## VTN – Vitronectin, Equus caballus

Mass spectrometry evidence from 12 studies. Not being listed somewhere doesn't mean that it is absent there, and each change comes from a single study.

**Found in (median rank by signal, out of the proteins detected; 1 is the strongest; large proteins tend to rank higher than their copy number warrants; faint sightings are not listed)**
articular cartilage — rank 93 of 3000 (1 study)
deep digital flexor tendon — rank 110 of 3900 (1 study)
superficial digital flexor tendon — rank 120 of 4600 (1 study)
synovial fluid — rank 39 of 420 (2 studies, 24 to 54)
common digital extensor tendon — rank 260 of 3800 (1 study)
blood plasma — rank 46 of 110 (2 studies, 41 to 51)
peritoneal fluid — rank 67 of 100 (1 study)
uterine fluid — rank 180 of 360 (1 study)
dental pulp — rank 300 of 880 (1 study)
left atrium — rank 1400 of 3800 (2 studies, 940 to 1800)
right atrium — rank 1400 of 3900 (2 studies, 1100 to 1800)
endometrium — rank 1100 of 2000 (1 study)
right ventricle — rank 1900 of 4600 (1 study)
left ventricle — rank 1800 of 3600 (2 studies, 1600 to 2000)

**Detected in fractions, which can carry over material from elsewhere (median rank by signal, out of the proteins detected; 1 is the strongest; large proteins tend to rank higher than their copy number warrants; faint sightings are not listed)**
synovial fluid, depleted of abundant proteins — rank 33 of 280 (1 study)
blood plasma, depleted of abundant proteins — rank 100 of 930 (1 study)

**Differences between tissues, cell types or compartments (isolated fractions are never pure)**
deep digital flexor tendon vs common digital extensor tendon — Equus caballus — 3.1-fold higher (n=19)
superficial digital flexor tendon vs common digital extensor tendon — Equus caballus — 2.7-fold higher (n=19)